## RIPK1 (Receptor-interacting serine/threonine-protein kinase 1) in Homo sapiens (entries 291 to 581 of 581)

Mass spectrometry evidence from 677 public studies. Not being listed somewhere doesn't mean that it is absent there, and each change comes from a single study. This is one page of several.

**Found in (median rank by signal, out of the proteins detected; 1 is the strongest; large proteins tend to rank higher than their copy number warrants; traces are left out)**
HGEK-16 gingival keratinocytes (Homo sapiens with Aggregatibacter actinomycetemcomitans) — no. 2300 of 3300 (1 study)
tumor pericytes — no. 3000 of 5600 (1 study)
keratinocytes — no. 2600 of 4200 (3 studies, 2200 to 3100)
MM.1S cells — no. 3300 of 6800 (5 studies, 2800 to 3600)
cardiac fibroblasts — no. 2500 of 3900 (1 study)
umbilical vein endothelial cells — no. 3200 of 6200 (2 studies, 2300 to 4000)
PEER cells — no. 2300 of 3400 (1 study)
mobilized peripheral blood CD34+ cells — no. 3700 of 8300 (1 study)
NCI-H2030 cells — no. 3000 of 5600 (2 studies, 2800 to 3300)
hepatocyte spheroids — no. 2400 of 3700 (1 study)
HEK293T cells — no. 3500 of 7300 (17 studies, middle half 3100 to 3700)
T-ALL cells — no. 3500 of 7500 (1 study)
embryonic stem cells — no. 3700 of 8100 (4 studies, 2900 to 4400)
pelvis bone marrow — no. 3000 of 5500 (1 study)
MV4-11 cells — no. 3400 of 7000 (4 studies, 3100 to 4200)
SUM159PT cells — no. 3200 of 6000 (4 studies, 2700 to 3500)
AC16 cells (Homo sapiens with Severe acute respiratory syndrome coronavirus 2) — no. 2700 of 4400 (1 study)
MD55A3 cells — no. 3600 of 7700 (1 study)
MUTZ-3 cells — no. 2600 of 4200 (1 study)
liver endothelial cells — no. 3800 of 8400 (1 study)
NCI-H929 cells — no. 3800 of 8500 (1 study)
jejunal enterocytes — no. 3200 of 6200 (1 study)
LS1034 cells — no. 3700 of 7900 (1 study)
KM12L4a cells — no. 3100 of 5600 (1 study)
pancreatic tumor — no. 3700 of 8200 (2 studies, 3700 to 3800)
cardiac endothelial cells — no. 3800 of 8400 (1 study)
iPSC-derived retinal pigment epithelium — no. 3600 of 7600 (1 study)
N/TERT keratinocytes — no. 2900 of 4700 (1 study)
leukemic stem/progenitor cells — no. 3700 of 7800 (1 study)
LM3 cells — no. 3000 of 5300 (1 study)
bone marrow mesenchymal stromal cells — no. 3200 of 5800 (1 study)
SH-SY5Y cells — no. 3700 of 8000 (10 studies, middle half 3500 to 4200)
HMC3 cells — no. 3800 of 8100 (2 studies, 2600 to 4900)
breast tumor — no. 3400 of 6700 (1 study)
A2780 cells — no. 3700 of 7600 (2 studies, 3400 to 3900)
blood outgrowth endothelial cells — no. 3800 of 8300 (1 study)
SW1463 cells — no. 3900 of 8600 (1 study)
RPTEC/TERT1 cells — no. 2700 of 4000 (1 study)
WaGa cells (Homo sapiens with Merkel cell polyomavirus) — no. 2700 of 4200 (1 study)
HCCLM3 cells — no. 3200 of 5800 (1 study)
OVCAR-3 cells — no. 4000 of 8700 (2 studies, 3500 to 4400)
Huh7 cells — no. 3700 of 7600 (7 studies, 2700 to 4500)
endothelial colony forming cells — no. 3900 of 8300 (1 study)
iPSC-derived neurons — no. 3500 of 6600 (3 studies, 2700 to 5200)
liver — no. 3100 of 5200 (10 studies, middle half 2600 to 3400)
coronary artery endothelial cells — no. 3000 of 4800 (2 studies, 2600 to 3300)
myotubes — no. 3000 of 4800 (1 study)
retinal pigment epithelium — no. 3600 of 7100 (1 study)
colon — no. 2900 of 4600 (4 studies, 1100 to 3200)
aortic valve — no. 2700 of 3800 (1 study)
HEK293 cells — no. 3600 of 7200 (21 studies, middle half 3200 to 4100)
Huh7 cells (Homo sapiens with Severe acute respiratory syndrome coronavirus 2) — no. 3800 of 7600 (1 study)
HCT-15 cells — no. 3200 of 5400 (1 study)
Jurkat cells — no. 3700 of 7500 (9 studies, middle half 2800 to 3900)
U1 cells (Homo sapiens with Human immunodeficiency virus 1) — no. 3500 of 6400 (1 study)
breast — no. 3700 of 7300 (1 study)
kidney tubulointerstitium — no. 3600 of 6800 (1 study)
LS174T cells — no. 3400 of 6000 (1 study)
NB4 cells — no. 3400 of 6000 (1 study)
BT-474 cells — no. 3300 of 5800 (4 studies, 2500 to 3500)
VCaP cells — no. 3400 of 6300 (2 studies, 3000 to 3900)
PL-21 cells — no. 3300 of 5700 (1 study)
lung endothelial cells — no. 4000 of 8500 (1 study)
exocrine pancreas parenchyma — no. 3300 of 5900 (1 study)
EOL-1 cells — no. 3300 of 5900 (1 study)
Hs 578T cells — no. 3200 of 5500 (1 study)
OCI-AML3 cells — no. 3400 of 6000 (1 study)
BT40 cells — no. 3000 of 4600 (1 study)
low-grade serous ovarian carcinoma cell lines — no. 3300 of 5500 (1 study)
cultured adipocytes — no. 3400 of 6000 (1 study)
aortic endothelial cells — no. 4100 of 8600 (1 study)
SET-2 cells — no. 3400 of 5900 (1 study)
transplanted colon organoids — no. 3600 of 6700 (1 study)
trophectoderm-like cells — no. 4100 of 8600 (1 study)
SK-N-BE(2) cells — no. 3900 of 7600 (1 study)
brain endothelial cells — no. 4100 of 8500 (1 study)
urinary bladder — no. 3000 of 4600 (1 study)
MCF10A cells — no. 3800 of 7200 (5 studies, 3600 to 5000)
iPSC-derived cardiac cells — no. 3700 of 6800 (1 study)
brain microvascular endothelial cells — no. 3600 of 6500 (2 studies, 3500 to 3700)
SK-MEL-239 cells — no. 3000 of 4700 (1 study)
gastric cancer cell lines — no. 3900 of 7500 (1 study)
lung tumor — no. 3600 of 6600 (3 studies, 2800 to 4200)
A673 cells — no. 3600 of 6300 (1 study)
pluripotent stem cells — no. 3400 of 5600 (1 study)
Huh7 cells (Homo sapiens with SARS coronavirus) — no. 3600 of 6500 (1 study)
kidney endothelial cells — no. 4200 of 8500 (1 study)
HPAF-II cells — no. 3200 of 4900 (1 study)
vertebra bone marrow — no. 3300 of 5400 (1 study)
OV231 cells — no. 3900 of 7200 (1 study)
HepG2 cells — no. 3900 of 7400 (14 studies, middle half 3200 to 4600)
HEL92.1.7 cells — no. 3500 of 5800 (1 study)
jejunal mucosa — no. 3700 of 6400 (1 study)
A375 cells — no. 3600 of 6200 (9 studies, middle half 3000 to 3600)
ME-1 cells — no. 3500 of 5800 (1 study)
induced pluripotent stem cells — no. 4000 of 7800 (11 studies, middle half 3500 to 4800)
iPSC-derived endothelial cells — no. 3800 of 6700 (1 study)
PNT1A cells — no. 3300 of 5300 (1 study)
MelJuSo cells — no. 3800 of 6700 (1 study)
THP-1 cells — no. 3700 of 6600 (2 studies, 3700 to 3800)
A1847 cells — no. 3100 of 4400 (1 study)
adrenal gland — no. 3900 of 6900 (2 studies, 3500 to 4200)
articular chondrocytes — no. 4000 of 7200 (1 study)
HBEC3-KT cells — no. 3200 of 4600 (1 study)
JHOC-5 cells — no. 3900 of 6900 (2 studies, 3500 to 4300)
iPSC-derived cardioids — no. 3200 of 4600 (1 study)
IMR-90 cells — no. 4100 of 7500 (1 study)
HEK293T cells (Homo sapiens with Severe acute respiratory syndrome coronavirus 2) — no. 3400 of 5200 (1 study)
cervical squamous cell carcinoma cells — no. 3800 of 6300 (1 study)
EBC-1 cells — no. 4000 of 7100 (1 study)
OCI-AML5 cells — no. 3600 of 5900 (1 study)
exocrine pancreas — no. 3600 of 5800 (2 studies, 2800 to 4400)
PLB-985 cells — no. 3700 of 5900 (1 study)
Caco-2 cells — no. 3400 of 5200 (3 studies, 2900 to 3600)
Ramos cells — no. 3900 of 6700 (2 studies, 3200 to 4700)
jejunal enteroids — no. 3900 of 6700 (1 study)
U-937 cells — no. 3800 of 6100 (2 studies, 3700 to 3800)
OCI-AML2 cells — no. 3700 of 6100 (1 study)
colon goblet cells — no. 4000 of 6800 (1 study)
SK-MEL-2 cells — no. 3900 of 6600 (1 study)
SK-BR-3 cells — no. 3600 of 5600 (1 study)
pelvis — no. 3600 of 5400 (1 study)
bladder cancer cell lines — no. 3400 of 4900 (1 study)
differentiated neural progenitor cells — no. 3700 of 5900 (1 study)
thoracic aorta — no. 4000 of 6800 (1 study)
ovarian tumor — no. 4200 of 7300 (3 studies, 4000 to 4900)
Mono-Mac-6 cells — no. 3800 of 6000 (1 study)
RS4;11 cells — no. 3700 of 5800 (1 study)
pancreatic stroma — no. 3600 of 5300 (1 study)
LNCaP cells — no. 3900 of 6400 (4 studies, 3700 to 4600)
MM6 cells — no. 3800 of 5900 (1 study)
vertebra — no. 3700 of 5700 (1 study)
HL-60 cells — no. 3700 of 5500 (2 studies, 3600 to 3700)
Calu-3 cells — no. 4300 of 7400 (1 study)
CD8+ CAR-T cells — no. 4000 of 6400 (1 study)
A549-ACE2 cells (Homo sapiens with Severe acute respiratory syndrome-related coronavirus) — no. 3800 of 5700 (1 study)
A549-ACE2 cells (Homo sapiens with Severe acute respiratory syndrome coronavirus 2) — no. 3800 of 5700 (2 studies, 3600 to 4000)
Ewing sarcoma xenograft tumors (Homo sapiens with Mus musculus) — no. 3800 of 5600 (1 study)
ovarian clear cell carcinoma cells — no. 3900 of 6100 (1 study)
neural stem cells — no. 4600 of 8400 (2 studies, 3900 to 5300)
prostate cancer cells — no. 4600 of 8400 (2 studies, 4500 to 4700)
iPSC-derived cardiomyocytes — no. 4700 of 8800 (2 studies, 2500 to 6900)
pancreas — no. 4000 of 6200 (1 study)
QBI-293 cells — no. 4300 of 7000 (1 study)
SIG-M5 cells — no. 3900 of 5800 (1 study)
NCI-H292 cells — no. 4000 of 6000 (1 study)
LPS141 cells — no. 4200 of 6600 (1 study)
colon organoids — no. 4500 of 7500 (1 study)
cerebral organoids — no. 4300 of 6800 (3 studies, 2500 to 4800)
LP-1 cells — no. 4700 of 8100 (1 study)
pancreatic islets — no. 4300 of 6900 (1 study)
induced neurons — no. 4600 of 7800 (2 studies, 3400 to 5900)
A549-ACE2 cells — no. 4200 of 6300 (1 study)
PSN1 cells — no. 5100 of 8900 (1 study)
skin tumor — no. 4400 of 6500 (1 study)
KYSE-270 cells — no. 5000 of 8300 (1 study)
white matter — no. 4700 of 6900 (1 study)
OPM-2 cells — no. 5100 of 8100 (1 study)
HMy2.C1R cells — no. 5000 of 7700 (1 study)
iPSC-derived dopaminergic neurons — no. 5400 of 8800 (1 study)
SEM cells — no. 5300 of 8100 (1 study)
iPSC-derived neural cells — no. 5600 of 8300 (1 study)
T-REx-293 cells — no. 6100 of 8900 (1 study)

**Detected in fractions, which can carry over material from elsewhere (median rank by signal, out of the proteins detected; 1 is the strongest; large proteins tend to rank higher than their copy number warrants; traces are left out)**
fibroblasts, cytosol (Homo sapiens with Murine respirovirus) — no. 790 of 5900 (1 study)
fibroblasts, cytosol — no. 840 of 6100 (1 study)
metastatic melanoma tissue, extracellular vesicles — no. 1100 of 6000 (1 study)
fibroblasts, organelles (Homo sapiens with Murine respirovirus) — no. 1400 of 6700 (1 study)
foreskin fibroblasts, cytoplasm — no. 1400 of 5900 (1 study)
MDA-MB-231 cells, nucleus — no. 1300 of 4600 (1 study)
fibroblasts, organelles — no. 1800 of 6700 (1 study)

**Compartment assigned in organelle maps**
cytosol — U2OS cells, NCI-H727 cells, SGBS adipocytes, SGBS preadipocytes, A549 cells

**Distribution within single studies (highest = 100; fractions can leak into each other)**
MDA-MB-231 cells 100, BT-549 cells 97, MDA-MB-453 cells 77, MDA-MB-468 cells 69, down to HCC1937 cells 44
UT-7 cells 100, KG-1a cells 88, KG-1 cells 87, ML-2 cells 78, down to SKM-1 cells 23
COG-LL-394h cells 100, TALL-104 cells 74, BE-13 cells 69, PEER cells 69, down to COG-LL-356h cells 29
COR-L24 cells 100, TT cells 73, KYSE-270 cells 20, SU.86.86 cells 3
HLF cells 100, PLC/PRF/5 cells 90, HLE cells 88, SNU-387 cells 80, down to HuH-6 cells 36
PANC-1 cells 100, AsPC-1 cells 80, HPAC cells 77, Panc 10.05 cells 74, down to SW1990 cells 39
K562 cells 100, GAMG cells 65, U2OS cells 59, MCF7 cells 45, down to LNCaP cells 14
HLF cells 100, PLC/PRF/5 cells 90, HLE cells 88, SNU-387 cells 81, down to Huh-6 cells 36
fractions of neural stem cells: cytosol 100, whole 85, nucleus 32
fractions of MDA-MB-231 cells: blebbisomes 100, motile vesicles 77, small extracellular vesicles 56, large extracellular vesicles 26

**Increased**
human Calu-3 cells; SARS-CoV-2 infection (24 h) vs mock: 1.4x (n=3)
cultured human cells; FBL knockdown vs scrambled control, 96 h: 1.4x (n=3)
human FreeStyle 293-F (HEK293) suspension cells; AAV5 triple transfection (72 h) vs mock transfection: 1.9x (n=3)
human HEK293 cells; COX6B1 knockout vs wild type: 2x (n=3)
human HEK293 cells; ATP5F1B knockout vs wild type: 2.3x (n=3)
human HL-60 acute myeloid leukemia cells; venetoclax-azacitidine resistant subline vs parental: 1.7x (n=4)
human HT-1080 cells; PSTK knockout vs wild type: 1.8x (n=5)
human ChiPS4 induced pluripotent stem cells; ML792 (400 nM, 48 h) vs DMSO vehicle: 1.9x (n=4)
human Ff-I01 iPSCs differentiated into hepatocyte-like cells in 2D culture; day 4 of differentiation vs day 0 iPSCs: 1.6x (n=2)
human jejunal enteroids derived from adult stem cells; apical-out suspension culture vs Matrigel culture, both in differentiation medium for 6 days: 2.2x (n=4)
lysosomes isolated by Lyso-IP from human K562 CRISPRi cells (total lysosomal extract); ATP6V1E1 knockdown vs non-targeting control: 1.5x (n=3)
liver tissue from patients with hepatocellular carcinoma; hepatocellular carcinoma tumor vs adjacent non-tumor tissue: 1.8x (n=124)
human MCF10A cells; TGF-β1 (10 days) vs untreated: 1.5x (n=2)
human PANC-1 pancreatic cancer cells; RMC-7977 (168 h) vs DMSO: 1.6x (n=3)
human PC3 prostate cancer cells vs human RWPE-1 benign prostate epithelial cells; PC3 prostate cancer cells vs benign RWPE-1 cells, both in MEM: 1.7x (n=3)
human SEM B-cell acute lymphoblastic leukemia cells carrying an auxin-inducible degron on CTCF; CTCF degradation by IAA (48 h) vs untreated: 1.3x (n=3)
human SH-SY5Y neuroblastoma cells; retinoic acid (7 days) vs vehicle: quantified only in RA 7 d (n=3)
human SH-SY5Y neuroblastoma cells; differentiated vs undifferentiated, wild type: 1.6x (n=3)
full-thickness skin biopsies from leg wounds of healthy older adults; 2 days after wounding vs 1 day after wounding: 1.4x (n=14)
full-thickness skin biopsies from leg wounds of healthy older adults; 7 days after wounding vs 1 day after wounding: 1.3x (n=14)
human naive pluripotent stem cells differentiated in 2D culture toward trophectoderm; 2% DMSO vs N2B27 medium without DMSO: 1.6x

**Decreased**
human A1847 ovarian cancer cells; dBET6-resistant vs parental: 2.5x (n=4)
primary B cells isolated from human peripheral blood and cultured; EBV infection (4 days) vs uninfected: 1.7x (n=3)
primary B cells isolated from human peripheral blood and cultured; EBV infection (7 days) vs uninfected: 2x (n=3)
primary B cells isolated from human peripheral blood and cultured; EBV infection (14 days) vs uninfected: 1.9x (n=3)
primary B cells isolated from human peripheral blood and cultured; EBV infection (28 days) vs uninfected: 2.1x (n=3)
human neural stem cells differentiated in culture for 14 days vs human neural stem cells in culture; 14 days of differentiation (PBS) vs undifferentiated: 1.7x (n=3)
human HMC3 microglial cells; narciclasine (24 h) vs DMSO: 1.6x (n=3)
human HMC3 microglial cells; Torin2 (24 h) vs DMSO: 1.5x (n=3)
proliferative early-passage human IMR90 lung fibroblasts; DMAG-17 (3 days) vs untreated: 4.7x (n=3)
human hiPSC-derived Ngn2-induced neurons vs human hiPSCs; Ngn2-induced neurons (18 days) vs hiPSCs: 2.6x (n=2)
H9 human embryonic stem cells differentiating into induced neurons by NGN2 induction; day 1 vs day 0 of neuronal differentiation: 1.4x (n=2)
H9 human embryonic stem cells differentiating into induced neurons by NGN2 induction; day 2 vs day 0 of neuronal differentiation: 1.7x (n=2)
H9 human embryonic stem cells differentiating into induced neurons by NGN2 induction; day 4 vs day 0 of neuronal differentiation: 2x (n=2)
H9 human embryonic stem cells differentiating into induced neurons by NGN2 induction; day 6 vs day 0 of neuronal differentiation: 1.7x (n=2); this study has 3 more such comparisons
human iPSC-derived cells carrying doxycycline-inducible NGN2, cultured feeder-free; day 7 of neuronal induction vs undifferentiated iPSCs: 2x (n=3)
human iPSC-derived cells carrying doxycycline-inducible NGN2, cultured feeder-free; day 14 of neuronal induction vs undifferentiated iPSCs: 2.4x (n=3)
human induced pluripotent stem cells 201B7 vs human dermal fibroblasts HDF1388 in culture; iPSC 201B7 vs parental dermal fibroblasts: 3x (n=3)
human iPSC-derived cardiomyocytes; day 60 vs day 5 of maturation, cTnC D65A mutant: 3.1x (n=3)
human KOLF2.1J iPSCs differentiated into neurons in culture; day 3 of neuronal differentiation vs undifferentiated iPSCs: 2.1x (n=5)
human KOLF2.1J iPSCs differentiated into neurons in culture; day 7 of neuronal differentiation vs undifferentiated iPSCs: 3.3x (n=5)
human KOLF2.1J iPSCs differentiated into neurons in culture; day 10 of neuronal differentiation vs undifferentiated iPSCs: 3x (n=5)
human KOLF2.1J iPSCs differentiated into neurons in culture; day 14 of neuronal differentiation vs undifferentiated iPSCs: 3.6x (n=5); this study has 2 more such comparisons
human NGN3-inducible iPSC-derived neurons (NGN3m line) differentiated in culture; day 1 vs day 0 of doxycycline-induced NGN3 differentiation: 2x (n=3)
human NGN3-inducible iPSC-derived neurons (NGN3m line) differentiated in culture; day 3 vs day 0 of doxycycline-induced NGN3 differentiation: 2.9x (n=3)
immortalized human KM155C25 skeletal muscle satellite cells; differentiation day 3 (72 h) vs proliferating myoblasts (day -1): 1.3x (n=3)
immortalized human KM155C25 skeletal muscle satellite cells; differentiation day 4 (96 h) vs proliferating myoblasts (day -1): 1.4x (n=3)
human LM3 hepatocellular carcinoma cells; MALAT1 knockdown vs negative control: 1.8x (n=3)
human LNCaP prostate cancer cells vs human RWPE-1 benign prostate epithelial cells; LNCaP prostate cancer cells vs benign RWPE-1 cells, both in MEM: 1.5x (n=3)
human MCF7 breast cancer cells; tamoxifen-resistant (TAMR) vs parental, both serum-starved and unstimulated: 1.6x (n=3)
extracellular vesicles secreted by human MOLM-14 acute myeloid leukemia cells; 100 nM crenolanib vs DMSO control: 1.4x (n=3)
extracellular vesicles secreted by human MOLM-14 acute myeloid leukemia cells; 10 nM crenolanib plus 50 nM HPI-1 vs DMSO control: 1.4x (n=3)
primary human myotubes differentiated in culture from skeletal muscle myoblasts in serum-free medium; day 10 vs day 1 of differentiation, without IGF1: 2.2x (n=4)
primary human myotubes differentiated in culture from skeletal muscle myoblasts in serum-free medium; day 10 vs day 1 of differentiation, with IGF1: 2x (n=4)
human PaTu-8902 pancreatic cancer cells; 500 nM brequinar (7 days) vs DMSO: 1.3x (n=3)
human U-2 OS osteosarcoma cells; CPSF6 knockdown vs non-silencing control, both at 37 °C: 1.7x (n=4)
human U-2 OS osteosarcoma cells; CPSF6 knockdown vs non-silencing control, both at 39 °C: 1.7x (n=4)
tissue-engineered human veins; reconditioning with whole blood vs decellularized: 1.4x (n=15)
human WaGa Merkel cell carcinoma cells; TA shRNA knockdown vs no knockdown, both with doxycycline for 9 days: 1.6x (n=3)

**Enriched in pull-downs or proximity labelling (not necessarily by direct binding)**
TNF receptor complexes pulled down with TNF from human BLM melanoma cells; biotinylated TNF pulldown vs unlabeled TNF control: 290x (n=2)
streptavidin pull-downs of biotinylated proteins from human HCT116 cells expressing endogenous miniTurbo fusions; TOM20-miniTurbo BioID vs CPT1A-miniTurbo BioID control: 2.6x (n=2)
streptavidin pull-downs of biotinylated proteins from human HEK293 cells expressing split-TurboID constructs; RAB5C-SAMM50 split-TurboID vs SAMM50 C-terminal half alone, steady state: quantified only in RAB5C-SAMM50 split (n=3)
anti-GFP pull-downs from human HEK293T cells transiently expressing GFP-fusion proteins; GFP-TRIB3 pull-down vs GFP alone: 7x (n=3)
anti-GFP pull-downs from human HEK293T cells transiently expressing GFP-fusion proteins; GFP-TRIB3 N-terminal deletion pull-down vs GFP alone: 10x (n=3)
XO44 probe pull-downs from human HEK293T cells; XO44 probe pull-down vs no-probe control: 2.6x (n=2)
streptavidin pull-downs of APEX2-labelled proteins from doxycycline-induced human HEK293T cells expressing APEX2 fusion constructs; wild-type TTP-APEX2 pull-down vs GFP-APEX2 control: 2x (n=3)
streptavidin pull-downs of biotinylated proteins from human HEK-293T cells transduced with lentiviral constructs; TurboID::SQSTM1 pull-down vs TurboID alone: 2.1x (n=4)
anti-FLAG pull-downs from human HEK293T cells; NUDT5-3xFlag pull-down vs untagged control pull-down: 2.5x (n=3, technical repeats)
anti-FLAG pull-downs from human HEK293T cells; NUDT5 Y74F-3xFlag pull-down vs untagged control pull-down: 3.2x (n=3, technical repeats)
streptavidin pull-downs of biotinylated proteins from human HEK293 T-REx cells expressing miniTurboID-V5; PRICKLE2 miniTurboID vs miniTurboID alone: 2.9x (n=5)
anti-FLAG pull-downs from human Huh7 cells; ATG7(2) pull-down vs empty vector pull-down: quantified only in ATG7(2) bait (n=3)
probe-labelled proteins enriched by NeutrAvidin pull-down from human Jurkat cells; probe 5a (2 µM, 1 h) vs DMSO: 2.6x (n=3)
probe-labelled proteins enriched by NeutrAvidin pull-down from human Jurkat cells; probe 5e (2 µM, 1 h) vs DMSO: 3x (n=3)
streptavidin pull-downs of biotin-labelled proteins from MALT1-knockout Jurkat cells reconstituted with UltraID constructs; UltraID-MALT1 wild type vs UltraID-P2A-MALT1 control: quantified only in UltraID-MALT1 wt (n=3)
TNF receptor complexes pulled down with TNF from human melanoma cells; biotinylated TNF pulldown vs unlabeled TNF control: 35x (n=3)
streptavidin pull-downs of biotinylated proteins from human MRC-5/hTERT lung fibroblasts expressing TurboID fusions; STAT1-TurboID vs TurboID-GFP, both with IFN-α2 for 120 min: 17x (n=3)
XO44 probe pull-downs from human MV4-11 cells; 1 µM XO44 probe vs no probe (DMSO only): quantified only in Probe only (n=2)
streptavidin pull-downs from human cells with doxycycline-induced NRAS Q61R expression after 14 days of senescence induction; 673A-Ald probe pull-down vs DMSO no-probe control: quantified only in 673A-Ald probe (n=4)
streptavidin pull-downs from human cells with doxycycline-induced NRAS Q61R expression after 14 days of senescence induction; 673A-MA probe pull-down vs DMSO no-probe control: quantified only in 673A-MA probe (n=4)
streptavidin pull-downs of APEX-biotinylated proteins from tetracycline-induced human U2OS cells under sodium arsenate stress; G3BP1-APEX vs NES-APEX pull-down, both with QUMA-1 and arsenate stress: 2x (n=4)

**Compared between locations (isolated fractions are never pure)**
Homo sapiens CD4+ T cells; nucleus vs cytosol, resting cells: 4.8x lower (n=3)
Homo sapiens CD4+ T cells; membrane/organelle fraction vs cytosol, resting cells: 3.3x lower (n=3)
Homo sapiens; HepG2 cells vs PH5CH hepatocytes: 1.9x lower (n=3)
human neural stem cells; nucleus vs whole cell input: 2.5x lower (n=4)
human neural stem cells; nucleus vs cytosol: 3.2x lower (n=4)
Homo sapiens; fibroblast-like synoviocytes vs mesenchymal stromal cells: 1.8x higher (n=5)

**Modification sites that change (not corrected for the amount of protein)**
K585 acetylation (Q13546): human HAP1 cells; HDAC3 knockout with catalytically inactive HDAC3 vs wild type: 1.5x lower (n=3)
S25 phosphorylation (Q13546): human retinal pigment epithelial cells; okadaic acid vs untreated: 4.5x higher (n=3)
S320 phosphorylation (Q13546): human A549 cells; HBSS starvation (1 h) vs fed DMEM: 3.8x higher (n=6)
S320 phosphorylation (Q13546): human DLD-1 cells; 10% serum (10 min) vs untreated: 1.8x higher (n=4)
S320 phosphorylation (Q13546): human HaCaT cells; 10% serum (10 min) vs untreated: 9.5x higher (n=4)
S320 phosphorylation (Q13546): human HCT116 cells; Salmonella infection (30 min) vs uninfected: 8.4x higher (n=3)
S320 phosphorylation (Q13546): human HCT116 cells; Salmonella infection (2 h) vs uninfected: 4.9x higher (n=3)
S320 phosphorylation (Q13546): human foreskin fibroblast HFF-1 cells; monkeypox virus infection (12 h) vs mock: 4.6x higher (n=5)
S320 phosphorylation (Q13546): human MCF7 breast cancer cells; tamoxifen-resistant (TAMR) vs parental, both serum-starved and unstimulated: 7.6x higher (n=3)
S320 phosphorylation (Q13546): human ML-1 cells; 10% serum (10 min) vs untreated: 4.4x higher (n=4)
S320 phosphorylation (Q13546): differentiated human SGBS adipocytes at day 12 vs human SGBS preadipocytes; differentiated adipocytes (solvent) vs preadipocytes: quantified only in preadipocytes (n=4)
S320 phosphorylation (Q13546): human skin-derived mast cells cultured from skin; SCF (8 min) vs untreated: 2.8x higher (n=3)
S320 phosphorylation (Q13546): human skin-derived mast cells cultured from skin; SCF (30 min) vs untreated: 2.5x higher (n=3)
S320 phosphorylation (Q13546): human skin-derived mast cells cultured from foreskin tissue; SCF (8 min) vs untreated: 2.8x higher (n=3)
S320 phosphorylation (Q13546): human skin-derived mast cells cultured from foreskin tissue; SCF (30 min) vs untreated: 2.5x higher (n=3)
S330 phosphorylation (Q13546): human HaCaT cells; 10% serum (10 min) vs untreated: 3.1x higher (n=4)
S416 phosphorylation (Q13546): human cardiac myocytes (HCM) in culture; 10% serum (10 min) vs untreated: 1.7x lower (n=4)
S416 phosphorylation (Q13546): human DLD-1 cells; 10% serum (10 min) vs untreated: 2.4x higher (n=4)
S416 phosphorylation (Q13546): human HaCaT cells; 10% serum (10 min) vs untreated: 1.9x higher (n=4)
S416 phosphorylation (Q13546): human ML-1 cells; 10% serum (10 min) vs untreated: 2.5x higher (n=4)
S416 phosphorylation (Q13546): human retinal pigment epithelial cells; USP7 inhibitor (4 h) vs untreated: 1.5x higher (n=2)
S416 phosphorylation (Q13546): human retinal pigment epithelial cells; okadaic acid vs untreated: 1.4x higher (n=3)
S416 phosphorylation (Q13546): differentiated human SGBS adipocytes at day 12; 2 µM rosiglitazone vs solvent control: 3.8x lower (n=4)
S6 phosphorylation (Q13546): human retinal pigment epithelial cells; okadaic acid vs untreated: 1.7x higher (n=3)